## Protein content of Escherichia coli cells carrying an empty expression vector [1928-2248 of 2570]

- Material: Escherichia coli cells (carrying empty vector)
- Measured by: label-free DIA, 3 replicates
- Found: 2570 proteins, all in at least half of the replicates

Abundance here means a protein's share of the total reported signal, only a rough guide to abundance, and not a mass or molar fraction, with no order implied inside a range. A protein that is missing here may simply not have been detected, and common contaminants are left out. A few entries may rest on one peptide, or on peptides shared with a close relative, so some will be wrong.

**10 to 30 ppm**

- aegA
- aer
- agaV
- ahr
- ais
- ampE
- apbE
- argH
- aroM
- artQ
- bcr
- bcsB
- bcsC
- bcsZ
- betT
- bisC
- btuD
- ccmC
- clcA
- coaE
- cobT
- cueR
- curA
- cysP
- dcuR
- dgcQ
- dgt
- dmsD
- dnaC
- dppB
- dppF
- dusC
- efeB
- emrB
- emrD
- entH
- envZ
- erfK
- eutL
- evgS
- fadA
- fadB
- fetB
- fhuC
- fimB
- flgC
- flhC
- flhD
- fliD
- fliK
- flu
- folK
- fucI
- fucR
- gcvR
- ggaR
- glaH
- glrR
- gsiB
- hcxB
- hdeA
- hdfR
- hisI
- insA1
- insL1
- ispE
- kdpB
- lapA
- ldcA
- leuB
- leuC
- lgt
- lolE
- lplT
- lptC
- macA
- mazF
- menA
- menI
- mepM
- metB
- mhpE
- mnaT
- mtgA
- murR
- mutH
- nadD
- nanK
- nanQ
- napH
- nei
- nikD
- nrfC
- ogt
- paaX
- paaY
- pabA
- pdeN
- pdxI
- plsY
- pqiC
- pqqU
- priA
- proY
- purN
- puuA
- recB
- recD
- recQ
- relE
- rimK
- rlmC
- rluA
- rpmI
- rpoS
- rssA
- rssB
- rsxA
- sapC
- secE
- sgrR
- shiA
- slp
- smg
- srkA
- srlE
- sstT
- sufD
- sufS
- tag
- thiQ
- treA
- trmO
- ubiA
- ubiC
- uraA
- uxaA
- uxaB
- waaB
- wzxE
- xylA
- yadS
- yafD
- yafV
- yahJ
- yajI
- ybaQ
- ybdF
- ybdL
- ybfA
- ybhB
- ybjT
- ycaC
- ycaK
- ycbB
- yccS
- ycgJ
- ycgM
- ycjG
- ydcI
- ydgJ
- ydhJ
- ydhV
- ydjG
- ydjJ
- ydjL
- yeaR
- yecN
- yedJ
- yegH
- yegP
- yeiH
- yeiQ
- yejA
- yfgJ
- yfhG
- yfhH
- yfiC
- yfiH
- ygaZ
- ygdQ
- yghX
- ygiW
- yhbP
- yhfZ
- yhjC
- yidD
- yieE
- yihG
- yjaB
- yjcO
- yjhP
- yjhQ
- yjiX
- yjjU
- yjjW
- ykgF
- ynaI
- ynbE
- yneG
- ynfE
- yniB
- ynjA
- ynjH
- yoaE
- yobA
- ypdB
- yqhC
- yqjG
- yraR
- yrdB
- ytfE
- ytjB

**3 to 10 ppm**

- adeP
- alsE
- araC
- ascG
- astD
- btsS
- chaA
- cspI
- cstA
- cynR
- dedA
- elyC
- fabR
- fadJ
- fdhD
- feoC
- flhB
- folM
- fsaA
- fsaB
- ftnB
- galP
- gcvA
- gltL
- hybB
- intF
- kdpC
- kduI
- leuA
- leuD
- lit
- malS
- mngR
- mraZ
- mscM
- msrP
- msyB
- nadK
- nanY
- napG
- norR
- nrfB
- pabB
- patD
- patZ
- pdeL
- phoQ
- phoR
- prkB
- prmC
- rbn
- rimI
- rmf
- rmuC
- rseC
- sanA
- sapB
- soxR
- spy
- sufB
- tcyL
- tdcC
- thiC
- tnaB
- torR
- treF
- uidA
- wecD
- xerC
- yafO
- yagF
- ybhF
- ycfL
- ydeN
- ydgI
- ydiE
- ydjI
- yegU
- yeiG
- yfbL
- yfbS
- yfcF
- yfeC
- yfeH
- ygfX
- ygjP
- yheT
- yheV
- yhfK
- yhhA
- yhjG
- yiaJ
- yidE
- yigZ
- yihL
- yjaH
- yjfP
- yjjJ
- ykgE
- ykgG
- ynfG
- yoaA
- yobD
- yqeF
- yqjC
- yqjK
- yraQ
- ytfQ